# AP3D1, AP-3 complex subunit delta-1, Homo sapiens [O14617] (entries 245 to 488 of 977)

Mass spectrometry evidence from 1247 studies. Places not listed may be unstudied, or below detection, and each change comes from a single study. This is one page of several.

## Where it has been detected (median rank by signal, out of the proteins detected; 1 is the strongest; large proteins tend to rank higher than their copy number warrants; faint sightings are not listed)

bone marrow stromal stem cells: #990 of 3700 (1 study)
HEK293T cells (Homo sapiens with Human immunodeficiency virus 1): #490 of 890 (1 study)
placental villi (Homo sapiens with Zika virus): #930 of 3200 (1 study)
VCaP cells: #1300 of 6300 (2 studies, 710 to 1900)
midbrain organoids: #1100 of 4400 (2 studies, 1000 to 1200)
WaGa cells (Homo sapiens with Merkel cell polyomavirus): #1100 of 4200 (1 study)
dorsolateral prefrontal cortex: #880 of 2800 (1 study)
peripheral blood leukemia cells: #1200 of 5600 (3 studies, 1200 to 1300)
dentate gyrus: #1200 of 4900 (1 study)
HEK293 cells: #1300 of 5700 (50 studies, middle half 980 to 1900)
ovarian tumor: #1400 of 7300 (3 studies, 920 to 2400)
BT-474 cells: #1300 of 5800 (4 studies, 360 to 1500)
HUVEC: #1300 of 6000 (7 studies, 740 to 1800)
SD-1 cells: #1300 of 5700 (1 study)
craniopharyngioma: #1000 of 3600 (1 study)
451Lu cells: #1000 of 4000 (1 study)
glioblastoma tumor: #940 of 3100 (1 study)
platelets: #990 of 3500 (5 studies, 520 to 2000)
UMRC-2 cells: #820 of 2400 (1 study)
frontal cortex: #1000 of 3700 (5 studies, 360 to 1600)
SH-SY5Y cells: #1400 of 7100 (15 studies, middle half 940 to 1700)
iPSC-derived microglia: #1200 of 4800 (4 studies, 310 to 1300)
oocytes: #740 of 1900 (1 study)
HT-1080 cells: #1200 of 5000 (5 studies, 870 to 1900)
bronchial epithelial cells: #1100 of 4600 (2 studies, 1100 to 1200)
HAP1 cells: #1400 of 7100 (11 studies, middle half 1200 to 2100)
H1792 cells: #910 of 2900 (1 study)
SCaBER cells: #1200 of 5400 (1 study)
lymphoma cell lines: #1600 of 9100 (1 study)
induced pluripotent stem cells: #1500 of 7200 (19 studies, middle half 1000 to 1900)
HEK293T cells: #1200 of 5300 (46 studies, middle half 940 to 1500)
Huh7 cells (Homo sapiens with SARS coronavirus): #1400 of 6500 (1 study)
pericytes (Homo sapiens with Severe acute respiratory syndrome coronavirus 2): #1400 of 6500 (1 study)
hESC-derived organoids: #1400 of 7200 (1 study)
KM12C cells: #1400 of 6800 (1 study)
coronary artery smooth muscle cells: #1000 of 3600 (2 studies, 990 to 1100)
mammary epithelial and breast cancer cell lines: #1100 of 4300 (1 study)
foreskin fibroblasts: #940 of 3000 (3 studies, 690 to 1700)
pancreatic neuroendocrine neoplasm: #1400 of 7000 (1 study)
colon organoids: #1300 of 5400 (2 studies, 580 to 2000)
PC-3 cells: #1200 of 5200 (9 studies, middle half 1200 to 1700)
glioma stem cells: #1400 of 7000 (3 studies, 1200 to 1600)
middle temporal gyrus: #980 of 3200 (1 study)
lung tumor: #1200 of 4700 (5 studies, 870 to 2500)
SK-MEL-147 cells: #1500 of 8000 (1 study)
HaCaT cells: #1300 of 5800 (5 studies, 1000 to 2200)
QBI-293 cells: #1500 of 7000 (1 study)
A2780 cells: #1500 of 7300 (3 studies, 1500 to 1700)
intermediate monocytes: #1100 of 4100 (1 study)
occipital cortex: #1100 of 3800 (1 study)
MDA-MB-231 cells: #1200 of 4500 (35 studies, middle half 850 to 1900)
C-28/I2 cells: #1100 of 3800 (1 study)
KG-1 cells: #1400 of 6000 (1 study)
MKN cells: #830 of 2200 (1 study)
NT2 cells: #1400 of 6100 (2 studies)
1321N1 cells: #1800 of 11000 (1 study)
UM-UC-3 cells: #1100 of 4100 (2 studies, 840 to 1400)
OKF6/TERT1 cells: #1100 of 4100 (1 study)
blood neutrophils: #1100 of 3800 (9 studies, middle half 960 to 1300)
placental villi: #1000 of 3200 (1 study)
iPSC-derived midbrain progenitor cells: #1500 of 6700 (1 study)
medulloblastoma: #1600 of 7700 (2 studies, 1300 to 1800)
OVCAR-8 cells: #1400 of 6000 (3 studies, 1200 to 2500)
sensorimotor cortex: #1000 of 3200 (1 study)
Calu-3 cells: #1500 of 7400 (2 studies, 1300 to 1800)
AML blasts: #1400 of 5800 (2 studies, 1300 to 1400)
U937 cells: #1300 of 5400 (6 studies, 570 to 2000)
T-ALL cells: #1500 of 7500 (1 study)
SK-BR-3 cells: #1300 of 5600 (3 studies, 410 to 1700)
A549-ACE2 cells (Homo sapiens with Severe acute respiratory syndrome coronavirus 2): #1400 of 5700 (3 studies, 1300 to 1800)
HMy2.C1R cells: #1600 of 7700 (1 study)
bone marrow mesenchymal stromal cells: #1300 of 4800 (2 studies, 720 to 1800)
skin fibroblasts: #1100 of 3900 (8 studies, middle half 1000 to 1300)
pancreatic islets: #1200 of 4700 (3 studies, 750 to 2400)
LNCaP AI cells: #1500 of 6700 (1 study)
aortic endothelial cells: #1400 of 6100 (2 studies, 830 to 2000)
bone marrow mesenchymal progenitor cells: #1100 of 3500 (1 study)
A549-ACE2 cells: #1400 of 5700 (3 studies, 1200 to 1800)
skin organoid epidermis: #1500 of 7100 (1 study)
ME-1 cells: #1400 of 5800 (1 study)
SiHa cells (Homo sapiens with Human papillomavirus type 16): #1200 of 3900 (1 study)
embryoid bodies: #1600 of 7200 (1 study)
HBEC3-KT cells: #1300 of 4600 (1 study)
SCC13 cells: #1200 of 4400 (1 study)
Panc-1 cells: #1400 of 5600 (8 studies, middle half 1300 to 2100)
CD34+ hematopoietic stem/progenitor cells: #1500 of 7000 (1 study)
RS4;11 cells: #1400 of 5800 (1 study)
A1847 cells: #1200 of 4400 (1 study)
dermal fibroblasts: #1400 of 5300 (10 studies, middle half 990 to 1500)
CHME3 cells: #1100 of 3800 (1 study)
Huh7 cells: #1600 of 7300 (10 studies, middle half 1300 to 2400)
HEK293 Flp-In cells: #1700 of 8400 (1 study)
MKL-1 cells (Homo sapiens with Merkel cell polyomavirus): #1200 of 3900 (1 study)
MM.1S cells: #1400 of 5400 (7 studies, 310 to 1900)
prostate cancer organoids: #1600 of 7100 (1 study)
adipocytes: #1100 of 3700 (2 studies, 470 to 1800)
Huh7 cells (Homo sapiens with Severe acute respiratory syndrome coronavirus 2): #1400 of 5900 (2 studies, 1400 to 1500)
NB4 cells: #1300 of 4900 (2 studies, 1100 to 1500)
OECM-1 cells: #1500 of 6700 (1 study)
MV4-11 cells: #1500 of 6300 (6 studies, 1100 to 2100)
adipose tissue mast cells: #1000 of 3000 (1 study)
keratinocytes: #1200 of 4100 (6 studies, 910 to 1700)
B cells: #1300 of 4900 (2 studies, 900 to 1800)
activated CD4+ T cells: #1100 of 3400 (1 study)
white matter: #1100 of 3600 (3 studies, 500 to 1400)
hepatic progenitor cells: #1100 of 3400 (1 study)
dental pulp stem cells: #1300 of 4400 (1 study)
A375 cells: #1500 of 6000 (13 studies, middle half 970 to 2000)
KGN cells: #1200 of 4100 (3 studies, 660 to 1700)
cortical plate: #980 of 2600 (1 study)
OE33 cells: #1300 of 4600 (2 studies)
RD cells (Homo sapiens with Enterovirus A71): #980 of 2600 (1 study)
HFF-1 cells: #1300 of 4700 (4 studies, 590 to 1500)
3D bone model: #1100 of 3300 (1 study)
iPSC-derived cortical neurons: #1400 of 5500 (2 studies, 360 to 2500)
RPMI-8226 cells: #1500 of 6200 (2 studies, 1500 to 1600)
HEL92.1.7 cells: #1500 of 5800 (1 study)
MFM223 and MDA-MB-231 cells: #1600 of 6900 (1 study)
brown adipocytes: #1100 of 3100 (1 study)
Caco-2 cells: #1400 of 4900 (6 studies, 830 to 1600)
gastric cancer cell lines: #1700 of 7500 (1 study)
pheochromocytoma cells: #1200 of 3600 (1 study)
low-density neutrophils: #1100 of 3200 (1 study)
SaOS-2 cells: #1400 of 5400 (2 studies, 820 to 2100)
urothelial tumor cells: #1200 of 3700 (1 study)
prostate tumor orthograft (Homo sapiens with Mus musculus): #1100 of 3000 (1 study)
Flp-In 293 cells: #1700 of 7700 (1 study)
Ramos cells: #1500 of 5500 (4 studies, 1100 to 2000)
THP-1 cells (Homo sapiens with Mycobacterium marinum): #1100 of 3100 (1 study)
hCMEC/D3 cells: #1500 of 5500 (2 studies, 1200 to 1700)
A549 cells (Homo sapiens with Severe acute respiratory syndrome coronavirus 2): #1300 of 4100 (4 studies, 1000 to 2100)
kidney cortex: #1400 of 4600 (2 studies, 1200 to 1500)
IGROV1 cells: #1400 of 5200 (1 study)
KM12SM cells: #1600 of 6700 (1 study)
neural stem cells: #1800 of 8400 (2 studies, 1500 to 2100)
medulloblastoma tumor: #1800 of 8300 (1 study)
NCI-H2030 cells: #1500 of 5600 (2 studies, 1400 to 1600)
podocytes: #1000 of 2700 (2 studies, 860 to 1200)
MOLM-13 cells: #1500 of 5800 (3 studies, 1200 to 1900)
MCF10A cells: #1500 of 5600 (9 studies, middle half 1100 to 2000)
NCI-H838 cells: #1100 of 3100 (1 study)
adrenal gland: #1600 of 6300 (3 studies, 1200 to 2100)
memory T cells: #1500 of 5500 (1 study)
T24 cells: #1500 of 5700 (3 studies, 640 to 1800)
pancreatic cancer cells: #1600 of 6300 (3 studies, 1400 to 2100)
H1299 cells: #1700 of 7300 (3 studies, 1400 to 2100)
kidney organoids: #1300 of 4200 (1 study)
HPAF-II cells: #1100 of 2700 (3 studies, 980 to 1500)
K562 cells: #1600 of 6100 (21 studies, middle half 1400 to 1900)
LX-2 cells: #1800 of 7300 (2 studies, 1600 to 1900)
RERF-LC-KJ cells: #1200 of 3300 (1 study)
low-grade serous ovarian carcinoma cell lines: #1500 of 5500 (1 study)
NUGC cells: #980 of 2200 (1 study)
Burkitt lymphoma tumor: #1400 of 4900 (1 study)
SKM-1 cells: #1600 of 6000 (1 study)
naive pluripotent stem cells: #1400 of 4300 (1 study)
SW1463 cells: #1900 of 8600 (1 study)
mature monocyte-derived dendritic cells (Homo sapiens with human herpesvirus 1): #1300 of 3800 (1 study)
T47D cells: #1400 of 4300 (8 studies, middle half 650 to 1600)
olfactory bulb: #1100 of 3000 (2 studies, 1100 to 1200)
neuroblastoma cells: #1300 of 3800 (1 study)
SeAx cells: #1200 of 3500 (1 study)
naive T cells: #1500 of 5400 (1 study)
induced regulatory T cells: #1200 of 3500 (1 study)
skin mast cells: #1100 of 2900 (1 study)
H1688 cells: #970 of 2200 (1 study)
LPS141 cells: #1700 of 6600 (1 study)
pancreatic stroma: #940 of 2000 (1 study)
iPSC-derived cardiomyocyte differentiation culture: #1400 of 4400 (1 study)
amygdala: #870 of 1700 (1 study)
OCI-AML2 cells: #1600 of 6100 (1 study)
HL-60 cells: #1600 of 5700 (3 studies, 780 to 1800)
lung: #1400 of 4700 (7 studies, 770 to 2500)
cardiac endothelial cells: #1900 of 8400 (1 study)
RD cells: #1900 of 7700 (2 studies, 1300 to 2500)
colon goblet cells: #1700 of 6800 (1 study)
PLB-985 cells: #1600 of 5900 (1 study)
H4 neuroglioma cells: #1200 of 3500 (1 study)
Expi293F cells: #1200 of 3400 (1 study)
lung microvascular endothelial cells: #1400 of 4600 (1 study)
Ishikawa cells: #1600 of 5400 (2 studies, 1400 to 1800)
2-cell embryo: #1700 of 6100 (1 study)
blood outgrowth endothelial cells: #1900 of 8300 (1 study)
cytotrophoblast progenitor cells: #1200 of 2900 (1 study)
A549 cells (Homo sapiens with Human adenovirus C serotype 5): #1600 of 5600 (1 study)
DLD-1 cells: #1300 of 3800 (9 studies, middle half 1200 to 1400)
SW480 cells: #1800 of 6700 (8 studies, middle half 1400 to 2100)
esophagus: #1500 of 4600 (4 studies, 490 to 2100)
heart left ventricle: #1800 of 6800 (2 studies, 1600 to 1900)
monocyte-derived mature dendritic cells (Homo sapiens with Human alphaherpesvirus 1): #1300 of 3900 (1 study)
HFE cells: #880 of 1700 (1 study)
articular chondrocytes: #1800 of 7200 (1 study)
SEM cells: #1900 of 8100 (1 study)
THP-1 cells: #1400 of 4400 (19 studies, middle half 1100 to 1800)
AGS cells: #1600 of 5300 (3 studies, 1300 to 1600)
exocrine pancreas parenchyma: #1100 of 2500 (1 study)
2102Ep cells: #1200 of 3200 (1 study)
monocyte-derived mature dendritic cells: #1400 of 3900 (1 study)
colorectal cancer organoids: #1700 of 6200 (3 studies, 690 to 1800)
CD4+CCR6+ T cells: #1500 of 5000 (1 study)
ChiPS4 cells: #1400 of 3900 (1 study)
HepAD38 cells: #1400 of 4400 (1 study)
AsPC-1 cells: #1400 of 4000 (3 studies, 580 to 1600)
glioblastoma stem cells: #1300 of 3400 (1 study)
Huh1 cells: #1700 of 5900 (2 studies, 830 to 2500)
HT-29 cells: #1900 of 7100 (6 studies, 1000 to 2100)
WPMY-1 cells: #1200 of 3100 (1 study)
LNCaP cells: #1600 of 5000 (8 studies, middle half 1400 to 1800)
astrocytes (Homo sapiens with Severe acute respiratory syndrome coronavirus 2): #1700 of 5600 (1 study)
kidney endothelial cells: #2000 of 8500 (1 study)
HepG2 cells: #1700 of 6000 (20 studies, middle half 1300 to 2400)
monocytes: #1200 of 3000 (3 studies, 1200 to 1600)
SK-N-SH cells (Homo sapiens with Severe acute respiratory syndrome coronavirus 2): #1500 of 4600 (1 study)
hepatocyte-like cells: #1300 of 3300 (1 study)
astrocytes: #1400 of 4000 (3 studies, 1200 to 1700)
MO3.13 cells: #1300 of 3200 (1 study)
stratum corneum: #1300 of 3500 (1 study)
iPSC-derived dopaminergic neurons: #2100 of 8800 (1 study)
ERα-CALUX cells: #1500 of 4700 (1 study)
thyroid gland: #1400 of 4100 (2 studies, 880 to 2000)
RPTEC/TERT1 cells: #1300 of 3300 (2 studies, 1200 to 1400)
HMC3 cells: #2000 of 8100 (2 studies, 1200 to 2900)
HFF-1 cells (Homo sapiens with Monkeypox virus): #1200 of 3000 (1 study)
ES-2 cells: #1600 of 4800 (1 study)
carotid atherosclerotic plaque: #1500 of 4400 (1 study)
telencephalic organoids: #1700 of 5900 (1 study)
SW620 cells: #1800 of 6500 (5 studies, 1100 to 2300)
neural progenitor cells: #1800 of 6500 (4 studies, 1200 to 2300)
umbilical vein endothelial cells: #1700 of 5400 (5 studies, 1000 to 1900)
skin-derived mast cells: #1400 of 4100 (1 study)
brain endothelial cells: #2100 of 8500 (1 study)
Jurkat cells: #1800 of 6300 (16 studies, middle half 1500 to 2100)
HFF cells infected with parasites (Toxoplasma gondii with Homo sapiens): #1400 of 4000 (1 study)
granulosa cells: #1400 of 4000 (4 studies, 1000 to 2100)
Merkel cell carcinoma xenograft tumor (Homo sapiens with Mus musculus): #2300 of 11000 (1 study)
lung endothelial cells: #2100 of 8500 (1 study)
CD34+ bone marrow cells: #1500 of 4100 (1 study)
BLM cells: #2000 of 7700 (1 study)
acute myeloid leukemia cells: #1500 of 4300 (1 study)
PeTa cells: #1400 of 3700 (1 study)
glioblastoma cells: #1800 of 6400 (5 studies, 420 to 2300)
H441 cells: #2000 of 7600 (3 studies, 1600 to 2100)
endothelial colony forming cells: #2100 of 8300 (1 study)
liver endothelial cells: #2100 of 8400 (1 study)